mrdB – Peptidoglycan glycosyltransferase MrdB, Escherichia coli

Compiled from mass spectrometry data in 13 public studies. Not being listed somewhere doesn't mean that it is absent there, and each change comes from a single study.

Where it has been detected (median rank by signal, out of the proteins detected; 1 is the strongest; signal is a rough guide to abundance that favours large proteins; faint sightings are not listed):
• cultured cells [no. 1400 of 2400 (8 studies, middle half 1300 to 1700)]
• biofilm [no. 1500 of 2400 (1 study)]

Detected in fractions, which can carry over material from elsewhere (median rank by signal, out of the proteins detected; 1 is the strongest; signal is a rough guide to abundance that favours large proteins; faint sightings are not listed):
• cultured cells, 50S ribosomal subunits [no. 120 of 560 (1 study)]
• cultured cells, membrane vesicles, gradient fraction 4 [no. 400 of 2000 (1 study)]
• cultured cells, membrane vesicles, gradient fraction 5 [no. 420 of 2000 (1 study)]
• cultured cells, membrane vesicles, gradient fraction 3 [no. 400 of 1600 (1 study)]
• cultured cells, protein aggregates [no. 510 of 2400 (1 study)]
• cultured cells, membrane vesicles, gradient fraction 6 [no. 480 of 2000 (1 study)]
• cultured cells, membrane vesicles, gradient fraction 7 [no. 510 of 2000 (1 study)]
• cultured cells, membranes [no. 540 of 2000 (1 study)]

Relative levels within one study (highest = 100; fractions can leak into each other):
• fractions of cultured cells: membrane vesicles, gradient fraction 4 100, membrane vesicles, gradient fraction 5 86, membrane vesicles, gradient fraction 3 82, membrane vesicles, gradient fraction 6 69, down to membrane vesicles 42

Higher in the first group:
• hfq deletion vs wild type — Escherichia coli K-12 MG1655 cells grown in Gutnick minimal medium and nitrogen-starved for 24 h — 1.4-fold (n=3)
• nitroxoline-resistant mutant M10 vs wild type — Escherichia coli ATCC 25922 grown to early stationary phase in Mueller-Hinton broth — 1.9-fold (n=4)

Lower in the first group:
• fur ryhB double deletion vs wild type, anaerobic growth — uropathogenic Escherichia coli CFT073 cells grown in MOPS glucose minimal medium — 1.6-fold (n=3)